**Rattus norvegicus Rpap3 (RNA polymerase II-associated protein 3) [Q68FQ7]**

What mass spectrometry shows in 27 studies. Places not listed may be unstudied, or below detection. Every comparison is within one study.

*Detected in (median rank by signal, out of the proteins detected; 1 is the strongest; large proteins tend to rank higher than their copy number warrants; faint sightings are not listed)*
• spermatocytes [rank 830 of 4300 (1 study)]
• spermatids [rank 940 of 4200 (1 study)]
• heart primordium [rank 1800 of 7200 (1 study)]
• neurointermediate lobe of pituitary [rank 1800 of 7400 (2 studies, 1800 to 1900)]
• PC12 cells [rank 1200 of 2900 (2 studies, 850 to 1600)]
• INS-1E cells [rank 1800 of 6300 (2 studies, 1600 to 2100)]
• INS-1 832/13 cells [rank 1300 of 3200 (1 study)]
• primitive heart tube [rank 2400 of 7100 (1 study)]
• INS-1 cells [rank 2100 of 5000 (1 study)]
• frontal cortex [rank 2500 of 6700 (1 study)]
• astrocytes [rank 1900 of 3700 (1 study)]
• testis [rank 1700 of 2900 (3 studies, 1600 to 2100)]
• cortical neurons [rank 2200 of 4700 (1 study)]
• cultured neuronal cells [rank 2800 of 6300 (1 study)]
• cardiomyocytes [rank 2700 of 5500 (1 study)]
• cerebellum molecular layer [rank 2600 of 5100 (1 study)]
• R28 cells [rank 2400 of 4200 (1 study)]
• Sertoli cells [rank 2500 of 4400 (1 study)]
• NR8383 cells [rank 2900 of 6000 (1 study)]
• cerebellar white matter [rank 2800 of 4900 (1 study)]
• lateral septum [rank 2500 of 3800 (1 study)]
• hippocampus [rank 3800 of 7300 (2 studies, 3700 to 3800)]
• heart [rank 3900 of 6700 (1 study)]
• left atrium [rank 3900 of 5600 (1 study)]

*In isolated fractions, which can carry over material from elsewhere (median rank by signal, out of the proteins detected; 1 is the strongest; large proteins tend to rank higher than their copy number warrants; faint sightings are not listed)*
• cultured neuronal cells, culture medium [rank 250 of 2900 (1 study)]
• INS-1E cells, cytoplasm [rank 1300 of 6800 (1 study)]
• INS-1E cells, membranes [rank 2400 of 9300 (1 study)]

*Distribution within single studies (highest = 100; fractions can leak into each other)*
• skeletal muscle 100, testis 72, lung 28, kidney 24
• fractions of INS-1E cells: cytoplasm 100, whole 43, membranes 32, nucleus 25

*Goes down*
• angiotumoroids of primary rat breast tumor cells co-cultured with adipose-derived microvascular fragments in low-attachment culture vs spheroids of primary rat breast tumor cells grown in low-attachment culture; angiotumoroid (tumor cells plus microvascular fragments) vs tumor cell spheroid: 1.7-fold (n=4)

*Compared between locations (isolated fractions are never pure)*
• Rattus norvegicus INS-1E cells; cytoplasm vs total lysate: 1.6-fold higher (n=3)
• Rattus norvegicus INS-1E cells; membrane fraction vs total lysate: 1.6-fold lower (n=3)
• Rattus norvegicus INS-1E cells; nucleus vs total lysate: 1.8-fold lower (n=3)
• Rattus norvegicus; leg muscle vs kidney: 4.7-fold higher (n=4)
• Rattus norvegicus; testis vs kidney: 3.1-fold higher (n=4)